lactoylglutathione lyase (GLYI-7), Glycine max [I1KNE1]

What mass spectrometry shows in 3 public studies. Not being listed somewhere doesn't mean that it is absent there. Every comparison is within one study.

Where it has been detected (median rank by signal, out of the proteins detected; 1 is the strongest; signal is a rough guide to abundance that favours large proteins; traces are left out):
tofu — #480 of 1300 (1 study)
tempeh (microbial community with Glycine max) — #530 of 1100 (1 study)
leaf — #660 of 1400 (2 studies, 550 to 770)
miso (microbial community with Glycine max) — #710 of 1200 (1 study)